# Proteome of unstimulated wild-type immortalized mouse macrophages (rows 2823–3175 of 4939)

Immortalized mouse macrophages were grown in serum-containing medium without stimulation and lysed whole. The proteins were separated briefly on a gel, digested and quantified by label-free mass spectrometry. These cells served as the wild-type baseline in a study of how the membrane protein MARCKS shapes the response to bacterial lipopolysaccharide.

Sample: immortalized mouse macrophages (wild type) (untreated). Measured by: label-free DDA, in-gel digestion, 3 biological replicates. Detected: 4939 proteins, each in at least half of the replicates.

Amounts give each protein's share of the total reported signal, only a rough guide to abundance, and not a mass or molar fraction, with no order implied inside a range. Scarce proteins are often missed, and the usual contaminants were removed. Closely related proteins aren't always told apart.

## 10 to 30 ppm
  ATP-binding cassette sub-family A member 9 (Abca9) [Q8K449]
  ATP-dependent translocase ABCB1 (Abcb1b) [P06795]
  Acyl-coenzyme A thioesterase 8 (Acot8) [P58137]
  Peroxisomal acyl-coenzyme A oxidase 3 (Acox3) [Q9EPL9]
  Disintegrin and metalloproteinase domain-containing protein 17 (Adam17) [Q9Z0F8]
  Activity-dependent neuroprotector homeobox protein (Adnp) [Q9Z103]
  Protein argonaute-2 (Ago2) [Q8CJG0]
  AH receptor-interacting protein (Aip) [O08915]
  Adenylate kinase isoenzyme 6 (Ak6) [Q8VCP8]
  Mitochondrial 10-formyltetrahydrofolate dehydrogenase (Aldh1l2) [Q8K009]
  Anaphase-promoting complex subunit 5 (Anapc5) [Q8BTZ4]
  Ankyrin repeat domain-containing protein 46 (Ankrd46) [Q8BTZ5]
  AP-1 complex subunit gamma-like 2 (Ap1g2) [O88512]
  AP-3 complex subunit sigma-1 (Ap3s1) [Q9DCR2]
  MICOS complex subunit Mic26 (Apoo) [Q9DCZ4]
  Rho GTPase-activating protein 15 (Arhgap15) [Q811M1]
  Rho GTPase-activating protein 18 (Arhgap18) [Q8K0Q5]
  Rho GTPase-activating protein 30 (Arhgap30) [Q640N3]
  AT-rich interactive domain-containing protein 1A (Arid1a) [A2BH40]
  Autophagy-related protein 16-1 (Atg16l1) [Q8C0J2]
  Cysteine protease ATG4B (Atg4b) [Q8BGE6]
  Atlastin-2 (Atl2) [Q6PA06]
  Sarcoplasmic/endoplasmic reticulum calcium ATPase 3 (Atp2a3) [Q64518]
  Renin receptor (Atp6ap2) [Q9CYN9]
  Serine/threonine-protein kinase ATR (Atr) [Q9JKK8]
  2-oxoisovalerate dehydrogenase subunit alpha, mitochondrial (Bckdha) [P50136]
  Branched-chain alpha-ketoacid dehydrogenase kinase (Bckdk) [O55028]
  Protein bicaudal D homolog 2 (Bicd2) [Q921C5]
  Lys-63-specific deubiquitinase BRCC36 (Brcc3) [P46737]
  Transcription factor BTF3 homolog 4 (Btf3l4) [Q9CQH7]
  Complement C1q subcomponent subunit A (C1qa) [P98086]
  C5a anaphylatoxin chemotactic receptor 1 (C5ar1) [P30993]
  Caspase recruitment domain-containing protein 19 (Card19) [Q9D1I2]
  Carnosine N-methyltransferase (Carnmt1) [Q80UY1]
  3-oxoacyl-[acyl-carrier-protein] reductase (Cbr4) [Q91VT4]
  Chromobox protein homolog 1 (Cbx1) [P83917]
  Coiled-coil and C2 domain-containing protein 1A (Cc2d1a) [Q8K1A6]
  Coiled-coil domain-containing protein 134 (Ccdc134) [Q8C7V8]
  Cyclin-D1-binding protein 1 (Ccndbp1) [Q3TVC7]
  Copper chaperone for superoxide dismutase (Ccs) [Q9WU84]
  Monocyte differentiation antigen CD14 (Cd14) [P10810]
  CD63 antigen (Cd63) [P41731]
  Cell division cycle protein 16 homolog (Cdc16) [Q8R349]
  Cell division cycle protein 27 homolog (Cdc27) [A2A6Q5]
  Cyclin-dependent kinase 6 (Cdk6) [Q64261]
  Phosphatidate cytidylyltransferase 2 (Cds2) [Q99L43]
  CCAAT/enhancer-binding protein beta (Cebpb) [P28033]
  Centromere protein V (Cenpv) [Q9CXS4]
  Centrosomal protein of 170 kDa (Cep170) [Q6A065]
  Ceramide synthase 6 (Cers6) [Q8C172]
  Cyclic GMP-AMP synthase (Cgas) [Q8C6L5]
  MICOS complex subunit Mic25 (Chchd6) [Q91VN4]
  Choline/ethanolamine kinase (Chkb) [O55229]
  Charged multivesicular body protein 1a (Chmp1a) [Q921W0]
  CAP-Gly domain-containing linker protein 1 (Clip1) [Q922J3]
  Mitochondrial disaggregase (Clpb) [Q60649]
  CCR4-NOT transcription complex subunit 11 (Cnot11) [Q9CWN7]
  CCR4-NOT transcription complex subunit 8 (Cnot8) [Q9D8X5]
  Protein canopy homolog 3 (Cnpy3) [Q9DAU1]
  Conserved oligomeric Golgi complex subunit 1 (Cog1) [Q9Z160]
  Conserved oligomeric Golgi complex subunit 2 (Cog2) [Q921L5]
  Conserved oligomeric Golgi complex subunit 5 (Cog5) [Q8C0L8]
  Conserved oligomeric Golgi complex subunit 7 (Cog7) [Q3UM29]
  Collagen alpha-1(VI) chain (Col6a1) [Q04857]
  Ubiquinone biosynthesis protein COQ4 homolog, mitochondrial (Coq4) [Q8BGB8]
  NADPH-dependent 3-demethoxyubiquinone 3-hydroxylase, mitochondrial (Coq7) [P97478]
  Cytochrome c oxidase subunit 6A1, mitochondrial (Cox6a1) [P43024]
  Carboxypeptidase D (Cpd) [O89001]
  Oxygen-dependent coproporphyrinogen-III oxidase, mitochondrial (Cpox) [P36552]
  Cartilage-associated protein (Crtap) [Q9CYD3]
  Quinone oxidoreductase-like protein 1 (Cryzl1) [Q921W4]
  Cullin-4A (Cul4a) [Q3TCH7]
  Protein CutA (Cuta) [Q9CQ89]
  Homeobox protein cut-like 1 (Cux1) [P53564]
  Spliceosome-associated protein CWC15 homolog (Cwc15) [Q9JHS9]
  Spliceosome-associated protein CWC27 homolog (Cwc27) [Q3TKY6]
  Aspartate--tRNA ligase, mitochondrial (Dars2) [Q8BIP0]
  DDB1- and CUL4-associated factor 8 (Dcaf8) [Q8N7N5]
  Deoxyhypusine synthase (Dhps) [Q3TXU5]
  Short-chain dehydrogenase/reductase 3 (Dhrs3) [O88876]
  ATP-dependent RNA helicase DHX29 (Dhx29) [Q6PGC1]
  Protein diaphanous homolog 2 (Diaph2) [O70566]
  DmX-like protein 2 (Dmxl2) [Q8BPN8]
  Dynein axonemal assembly factor 10 (Dnaaf10) [Q8BGF3]
  DnaJ homolog subfamily C member 21 (Dnajc21) [E9Q8D0]
  2-(3-amino-3-carboxypropyl)histidine synthase subunit 2 (Dph2) [Q9CR25]
  Dolichol-phosphate mannosyltransferase subunit 3 (Dpm3) [Q9D1Q4]
  Desmoplakin (Dsp) [E9Q557]
  Dual specificity protein phosphatase 12 (Dusp12) [Q9D0T2]
  Cytoplasmic dynein 1 light intermediate chain 2 (Dync1li2) [Q6PDL0]
  Enhancer of mRNA-decapping protein 3 (Edc3) [Q8K2D3]
  Endonuclease/exonuclease/phosphatase family domain-containing protein 1 (Eepd1) [Q3TGW2]
  Probable RNA-binding protein EIF1AD (Eif1ad) [Q3THJ3]
  EMILIN-2 (Emilin2) [Q8K482]
  Echinoderm microtubule-associated protein-like 2 (Eml2) [Q7TNG5]
  Erbin (Erbin) [Q80TH2]
  General transcription and DNA repair factor IIH helicase subunit XPD (Ercc2) [O08811]
  3'-5' exoribonuclease 1 (Eri1) [Q7TMF2]
  Transcription factor ETV6 (Etv6) [P97360]
  Exocyst complex component 4 (Exoc4) [O35382]
  Exocyst complex component 7 (Exoc7) [O35250]
  Ezrin (Ezr) [P26040]
  Fas apoptotic inhibitory molecule 1 (Faim) [Q9WUD8]
  Protein FAM177A1 (Fam177a1) [Q8BR63]
  Protein FAM210A (Fam210a) [Q8BGY7]
  Fanconi anemia group G protein homolog (Fancg) [Q9EQR6]
  FAST kinase domain-containing protein 2, mitochondrial (Fastkd2) [Q922E6]
  Low affinity immunoglobulin gamma Fc region receptor III (Fcgr3) [P08508]
  NADPH:adrenodoxin oxidoreductase, mitochondrial (Fdxr) [Q61578]
  Tyrosine-protein kinase Fes/Fps (Fes) [P16879]
  Mitochondrial fission 1 protein (Fis1) [Q9CQ92]
  Friend leukemia integration 1 transcription factor (Fli1) [P26323]
  Ferric-chelate reductase 1 (FRRS1) [Q8K385]
  Alpha-ketoglutarate-dependent dioxygenase FTO (Fto) [Q8BGW1]
  Galactose mutarotase (Galm) [Q8K157]
  Growth arrest-specific protein 7 (Gas7) [Q60780]
  FAD-linked sulfhydryl oxidase ALR (Gfer) [P56213]
  DNA replication complex GINS protein SLD5 (Gins4) [Q99LZ3]
  Mannose-1-phosphate guanylyltransferase regulatory subunit alpha (Gmppa) [Q922H4]
  Golgin subfamily A member 3 (Golga3) [P55937]
  Golgin subfamily A member 5 (Golga5) [Q9QYE6]
  Golgi phosphoprotein 3-like (Golph3l) [Q8R088]
  Vesicle transport protein GOT1B (Golt1b) [Q9CR60]
  G-patch domain and KOW motifs-containing protein (Gpkow) [Q56A08]
  Progranulin (Grn) [P28798]
  Glycogen synthase kinase-3 alpha (Gsk3a) [Q2NL51]
  General transcription factor IIE subunit 1 (Gtf2e1) [Q9D0D5]
  General transcription factor 3C polypeptide 4 (Gtf3c4) [Q8BMQ2]
  Hydroxyacylglutathione hydrolase, mitochondrial (Hagh) [Q99KB8]
  HAUS augmin-like complex subunit 5 (Haus5) [Q9D786]
  (3R)-3-hydroxyacyl-CoA dehydrogenase (Hsd17b8) [P50171]
  Heat shock 70 kDa protein 1A (Hspa1a) [Q61696]
  Isoamyl acetate-hydrolyzing esterase 1 homolog (Iah1) [Q9DB29]
  Interferon-induced 35 kDa protein homolog (Ifi35) [Q9D8C4]
  Inhibitor of nuclear factor kappa-B kinase subunit epsilon (Ikbke) [Q9R0T8]
  Interleukin-1 alpha (Il1a) [P01582]
  Inositol polyphosphate 1-phosphatase (Inpp1) [P49442]
  Integrator complex subunit 4 (Ints4) [Q8CIM8]
  Isochorismatase domain-containing protein 2A (Isoc2a) [P85094]
  Integrin alpha-L (Itgal) [P24063]
  Influenza virus NS1A-binding protein homolog (Ivns1abp) [Q920Q8]
  Kinesin-like protein KIF2C (Kif2c) [Q922S8]
  Kinesin-like protein KIFC1 (Kifc1) [Q9QWT9]
  Kynurenine--oxoglutarate transaminase 3 (Kyat3) [Q71RI9]
  Ragulator complex protein LAMTOR5 (Lamtor5) [Q9D1L9]
  LanC-like protein 2 (Lancl2) [Q9JJK2]
  Low-density lipoprotein receptor (Ldlr) [P35951]
  Leukocyte immunoglobulin-like receptor subfamily B member 4A (Lilrb4a) [Q64281]
  LIM domain-containing protein 2 (Limd2) [Q8BGB5]
  VIP36-like protein (Lman2l) [P59481]
  Lysophosphatidylcholine acyltransferase 1 (Lpcat1) [Q3TFD2]
  Lysophospholipid acyltransferase 5 (Lpcat3) [Q91V01]
  Lysophospholipid acyltransferase LPCAT4 (Lpcat4) [Q6NVG1]
  Leucine-rich repeat-containing protein 41 (Lrrc41) [Q8K1C9]
  Leucine-rich repeat-containing protein 58 (Lrrc58) [Q3UGP9]
  Protein LSM14 homolog A (Lsm14a) [Q8K2F8]
  U6 snRNA-associated Sm-like protein LSm7 (Lsm7) [Q9CQQ8]
  Protein LTV1 homolog (Ltv1) [Q6NSQ7]
  Leucine zipper protein 1 (Luzp1) [Q8R4U7]
  T-lymphocyte surface antigen Ly-9 (Ly9) [Q01965]
  Beta-mannosidase (Manba) [Q8K2I4]
  Dual specificity mitogen-activated protein kinase kinase 4 (Map2k4) [P47809]
  Dual specificity mitogen-activated protein kinase kinase 7 (Map2k7) [Q8CE90]
  MARCKS-related protein (Marcksl1) [P28667]
  Germinal-center associated nuclear protein (Mcm3ap) [Q9WUU9]
  Microfibrillar-associated protein 1B (Mfap1b) [C0HKD9]
  Major facilitator superfamily domain-containing protein 10 (Mfsd10) [Q9D2V8]
  Melanoma inhibitory activity protein 2 (Mia2) [Q91ZV0]
  [F-actin]-monooxygenase MICAL1 (Mical1) [Q8VDP3]
  Protein MIX23 (Mix23) [Q8R3Q6]
  ER membrane protein complex subunit 5 (Mmgt1) [Q8K273]
  Mannose-P-dolichol utilization defect 1 protein (Mpdu1) [Q9R0Q9]
  Macrophage-expressed gene 1 protein (Mpeg1) [A1L314]
  Double-strand break repair protein MRE11 (Mre11) [Q61216]
  Large ribosomal subunit protein uL11m (Mrpl11) [Q9CQF0]
  Large ribosomal subunit protein uL22m (Mrpl22) [Q8BU88]
  Large ribosomal subunit protein mL40 (Mrpl40) [Q9Z2Q5]
  Large ribosomal subunit protein mL41 (Mrpl41) [Q9CQN7]
  Large ribosomal subunit protein uL29m (Mrpl47) [Q8K2Y7]
  Small ribosomal subunit protein uS10m (Mrps10) [Q80ZK0]
  Small ribosomal subunit protein uS15m (Mrps15) [Q9DC71]
  Small ribosomal subunit protein uS17m (Mrps17) [Q9CQE3]
  Mitochondrial peptide methionine sulfoxide reductase (Msra) [Q9D6Y7]
  Cytochrome c oxidase subunit 1 (Mtco1) [P00397]
  Translation initiation factor IF-2, mitochondrial (Mtif2) [Q91YJ5]
  Methionine synthase reductase (Mtrr) [Q8C1A3]
  N-alpha-acetyltransferase 20 (Naa20) [P61600]
  H/ACA ribonucleoprotein complex non-core subunit NAF1 (Naf1) [Q3UMQ8]
  Alpha-N-acetylgalactosaminidase (Naga) [Q9QWR8]
  N-acetylglucosamine-1-phosphodiester alpha-N-acetylglucosaminidase (Nagpa) [Q8BJ48]
  Condensin-2 complex subunit G2 (Ncapg2) [Q6DFV1]
  NADH dehydrogenase [ubiquinone] 1 beta subcomplex subunit 7 (Ndufb7) [Q9CR61]
  NADH dehydrogenase [ubiquinone] 1 beta subcomplex subunit 8, mitochondrial (Ndufb8) [Q9D6J5]
  NADH dehydrogenase [ubiquinone] 1 beta subcomplex subunit 9 (Ndufb9) [Q9CQJ8]
  Adaptin ear-binding coat-associated protein 1 (Necap1) [Q9CR95]
  Serine/threonine-protein kinase Nek6 (Nek6) [Q9ES70]
  Serine/threonine-protein kinase Nek9 (Nek9) [Q8K1R7]
  Negative elongation factor B (Nelfb) [Q8C4Y3]
  Ribosome quality control complex subunit NEMF (Nemf) [Q8CCP0]
  NFAT activation molecule 1 (Nfam1) [Q8R4V1]
  NACHT, LRR and PYD domains-containing protein 3 (Nlrp3) [Q8R4B8]
  Nucleolar protein 8 (Nol8) [Q3UHX0]
  Neuropilin-1 (Nrp1) [P97333]
  Histone-lysine N-methyltransferase NSD2 (Nsd2) [Q8BVE8]
  Non-structural maintenance of chromosomes element 3 homolog (Nsmce3) [Q9CPR8]
  N-terminal Xaa-Pro-Lys N-methyltransferase 1 (Ntmt1) [Q8R2U4]
  2'-5'-oligoadenylate synthase-like protein 1 (Oasl1) [Q8VI94]
  Protein O-GlcNAcase (Oga) [Q9EQQ9]
  Origin recognition complex subunit 3 (Orc3) [Q9JK30]
  ORM1-like protein 1 (Ormdl1) [Q921I0]
  Oxidoreductase NAD-binding domain-containing protein 1 (Oxnad1) [Q8VE38]
  Phosphofurin acidic cluster sorting protein 1 (Pacs1) [Q8K212]
  Poly(A)-specific ribonuclease PARN (Parn) [Q8VDG3]
  Gamma-parvin (Parvg) [Q9ERD8]
  Prenylcysteine oxidase 1 (Pcyox1) [Q9CQF9]
  Choline-phosphate cytidylyltransferase A (Pcyt1a) [P49586]
  Programmed cell death protein 2 (Pdcd2) [P46718]
  Plasmanylethanolamine desaturase 1 (Peds1) [Q99LQ7]
  Protein pelota homolog (Pelo) [Q80X73]
  Peroxisome biogenesis factor 10 (Pex10) [B1AUE5]
  Polyhomeotic-like protein 2 (Phc2) [Q9QWH1]
  PHD finger-like domain-containing protein 5A (Phf5a) [P83870]
  Phosphoinositide 3-kinase adapter protein 1 (Pik3ap1) [Q9EQ32]
  Phosphatidylinositol 5-phosphate 4-kinase type-2 gamma (Pip4k2c) [Q91XU3]
  Phosphatidylserine decarboxylase proenzyme, mitochondrial (Pisd) [Q8BSF4]
  Lysosomal phospholipase A and acyltransferase (Pla2g15) [Q8VEB4]
  Phosphomevalonate kinase (Pmvk) [Q9D1G2]
  Pyridoxine-5'-phosphate oxidase (Pnpo) [Q91XF0]
  Protein O-glucosyltransferase 1 (Poglut1) [Q8BYB9]
  DNA polymerase delta subunit 3 (Pold3) [Q9EQ28]
  DNA-directed RNA polymerase I subunit RPA34 (Polr1g) [Q76KJ5]
  DNA-directed RNA polymerase II subunit RPB4 (Polr2d) [Q9D7M8]
  DNA-directed RNA polymerases I, II, and III subunit RPABC5 (Polr2l) [P62876]
  DNA-directed RNA polymerase III subunit RPC5 (Polr3e) [Q9CZT4]
  Liprin-beta-1 (Ppfibp1) [Q8C8U0]
  Peptidyl-prolyl cis-trans isomerase-like 4 (Ppil4) [Q9CXG3]
  Serine/threonine-protein phosphatase 4 regulatory subunit 1 (Ppp4r1) [Q8K2V1]
  Serine/threonine-protein phosphatase 4 regulatory subunit 2 (Ppp4r2) [Q0VGB7]
  5'-AMP-activated protein kinase subunit beta-1 (Prkab1) [Q9R078]
  Serine/threonine-protein kinase PRP4 homolog (Prp4k) [Q61136]
  PSME3-interacting protein (Psme3ip1) [Q91WE2]
  Proline-serine-threonine phosphatase-interacting protein 1 (Pstpip1) [P97814]
  Pentatricopeptide repeat-containing protein 2, mitochondrial (Ptcd2) [Q8R3K3]
  Pumilio homolog 2 (Pum2) [Q80U58]
  tRNA pseudouridine(38/39) synthase (Pus3) [Q9JI38]
  Paxillin (Pxn) [Q8VI36]
  Ester hydrolase C11orf54 homolog (Q91V76)
  Ras-related protein Rab-27A (Rab27a) [Q9ERI2]
  Ras-related protein Ral-A (Rala) [P63321]
  Ran-binding protein 9 (Ranbp9) [P69566]
  Retinoblastoma-like protein 1 (Rbl1) [Q64701]
  RNA-binding protein 47 (Rbm47) [Q91WT8]
  RNA-binding protein 7 (Rbm7) [Q9CQT2]
  Reticulocalbin-2 (Rcn2) [Q8BP92]
  Transcription factor p65 (Rela) [Q04207]
  Reticulophagy regulator 1 (Retreg1) [Q8VE91]
  Regulator of G-protein signaling 10 (Rgs10) [Q9CQE5]
  Chaperone Ric-8A (Ric8a) [Q3TIR3]
  Serine/threonine-protein kinase RIO1 (Riok1) [Q922Q2]
  E3 ubiquitin-protein ligase RNF114 (Rnf114) [Q9ET26]
  E3 ubiquitin-protein ligase BRE1B (Rnf40) [Q3U319]
  RNA polymerase II-associated protein 1 (Rpap1) [Q80TE0]
  Ribonuclease P protein subunit p38 (Rpp38) [Q80UU2]
  Ribonuclease P protein subunit p40 (Rpp40) [Q8R1F9]
  Ribosomal protein S6 kinase alpha-5 (Rps6ka5) [Q8C050]
  RRP15-like protein (Rrp15) [Q9CYX7]
  Ribosomal RNA-processing protein 8 (Rrp8) [Q9DB85]
  Probable ribosome biogenesis protein RLP24 (Rsl24d1) [Q99L28]
  Serine--tRNA ligase, mitochondrial (Sars2) [Q9JJL8]
  Acyl-CoA desaturase 3 (Scd3) [Q99PL7]
  Sentrin-specific protease 3 (Senp3) [Q9EP97]
  O-phosphoseryl-tRNA(Sec) selenium transferase (Sepsecs) [Q6P6M7]
  Serine hydrolase-like protein (Serhl) [Q9EPB5]
  Histone-lysine N-methyltransferase SETD7 (Setd7) [Q8VHL1]
  Endophilin-B2 (Sh3glb2) [Q8R3V5]
  SH3 domain-containing kinase-binding protein 1 (Sh3kbp1) [Q8R550]
  Sialic acid-binding Ig-like lectin 12 (Siglec12) [Q91Y57]
  Sigma non-opioid intracellular receptor 1 (Sigmar1) [O55242]
  Solute carrier family 12 member 7 (Slc12a7) [Q9WVL3]
  Equilibrative nucleoside transporter 1 (Slc29a1) [Q9JIM1]
  Solute carrier family 2, facilitated glucose transporter member 1 (Slc2a1) [P17809]
  Solute carrier family 2, facilitated glucose transporter member 6 (Slc2a6) [Q3UDF0]
  Zinc transporter 7 (Slc30a7) [Q9JKN1]
  Sodium bicarbonate cotransporter 3 (Slc4a7) [Q8BTY2]
  Stromal membrane-associated protein 1 (Smap1) [Q91VZ6]
  Sorting nexin-7 (Snx7) [Q9CY18]
  Transcription factor PU.1 (Spi1) [P17433]
  SRSF protein kinase 2 (Srpk2) [O54781]
  Serine/arginine-rich splicing factor 4 (Srsf4) [Q8VE97]
  Sulfiredoxin-1 (Srxn1) [Q9D975]
  Lactosylceramide alpha-2,3-sialyltransferase (St3gal5) [O88829]
  StAR-related lipid transfer protein 5 (Stard5) [Q9EPQ7]
  Serine/threonine-protein kinase 17B (Stk17b) [Q8BG48]
  Syntaxin-binding protein 1 (Stxbp1) [O08599]
  Surfeit locus protein 4 (Surf4) [Q64310]
  Polycomb protein Suz12 (Suz12) [Q80U70]
  Serine/threonine-protein kinase TAO3 (Taok3) [Q8BYC6]
  Antigen peptide transporter 1 (Tap1) [P21958]
  Antigen peptide transporter 2 (Tap2) [P36371]
  RISC-loading complex subunit TARBP2 (Tarbp2) [P97473]
  TBC1 domain family member 13 (Tbc1d13) [Q8R3D1]
  Transforming growth factor-beta-induced protein ig-h3 (Tgfbi) [P82198]
  Protein THEMIS2 (Themis2) [Q91YX0]
  THO complex subunit 3 (Thoc3) [Q8VE80]
  THO complex subunit 7 homolog (Thoc7) [Q7TMY4]
  Mitochondrial import inner membrane translocase subunit Tim17-B (Timm17b) [Q9Z0V7]
  Toll-like receptor 7 (Tlr7) [P58681]
  Translation machinery-associated protein 16 (Tma16) [Q9CR02]
  Complex I assembly factor TMEM126B, mitochondrial (Tmem126b) [Q9D1R1]
  TNFAIP3-interacting protein 1 (Tnip1) [Q9WUU8]
  Target of EGR1 protein 1 (Toe1) [Q9D2E2]
  DNA topoisomerase 3-beta-1 (Top3b) [Q9Z321]
  Tumor necrosis factor receptor type 1-associated DEATH domain protein (Tradd) [Q3U0V2]
  tRNA (guanine(26)-N(2))-dimethyltransferase (Trmt1) [Q3TX08]
  tRNA methyltransferase 10 homolog C (Trmt10c) [Q3UFY8]
  Short transient receptor potential channel 4-associated protein (Trpc4ap) [Q9JLV2]
  Translocator protein (Tspo) [P50637]
  Tetratricopeptide repeat protein 1 (Ttc1) [Q91Z38]
  Tetratricopeptide repeat protein 38 (Ttc38) [A3KMP2]
  Tubulin beta-3 chain (Tubb3) [Q9ERD7]
  Gamma-tubulin complex component 2 (Tubgcp2) [Q921G8]
  Gamma-tubulin complex component 4 (Tubgcp4) [Q9D4F8]
  Terminal uridylyltransferase 4 (Tut4) [B2RX14]
  S-adenosyl-L-methionine-dependent tRNA 4-demethylwyosine synthase TYW1 (Tyw1) [Q8BJM7]
  Ubiquitin-associated and SH3 domain-containing protein B (Ubash3b) [Q8BGG7]
  Ubiquitin-conjugating enzyme E2 J1 (Ube2j1) [Q9JJZ4]
  (E3-independent) E2 ubiquitin-conjugating enzyme UBE2O (Ube2o) [Q6ZPJ3]
  Ubiquitin conjugation factor E4 B (Ube4b) [Q9ES00]
  Ubiquitin-like protein 4A (Ubl4a) [P21126]
  Ubiquilin-2 (Ubqln2) [Q9QZM0]
  UBX domain-containing protein 4 (Ubxn4) [Q8VCH8]
  UBX domain-containing protein 7 (Ubxn7) [Q6P5G6]
  UDP-glucose 6-dehydrogenase (Ugdh) [O70475]
  Protein unc-119 homolog A (Unc119) [Q9Z2R6]
  Protein unc-93 homolog B1 (Unc93b1) [Q8VCW4]
  Regulator of nonsense transcripts 2 (Upf2) [A2AT37]
  Probable U3 small nucleolar RNA-associated protein 11 (Utp11) [Q9CZJ1]
  Vesicle-associated membrane protein 7 (Vamp7) [P70280]
  Vacuolar protein sorting-associated protein 37B (Vps37b) [Q8R0J7]
  Tryptophan--tRNA ligase, mitochondrial (Wars2) [Q9CYK1]
  WW domain-binding protein 2 (Wbp2) [P97765]
  WD repeat-containing protein 81 (Wdr81) [Q5ND34]
  Protein wntless homolog (Wls) [Q6DID7]
  ATPase WRNIP1 (Wrnip1) [Q91XU0]
  Protein YIPF4 (Yipf4) [Q8C407]
  Threonylcarbamoyl-AMP synthase (Yrdc) [Q3U5F4]
  Zinc finger CCCH domain-containing protein 14 (Zc3h14) [Q8BJ05]
  Zinc finger CCCH domain-containing protein 18 (Zc3h18) [Q0P678]
  Zinc finger protein-like 1 (Zfpl1) [Q9DB43]
  Zinc finger protein 593 (Znf593) [Q9DB42]
  Protein ZNRD2 (Znrd2) [P56873]
  Protein zwilch homolog (Zwilch) [Q8R060]
  Zyxin (Zyx) [Q62523]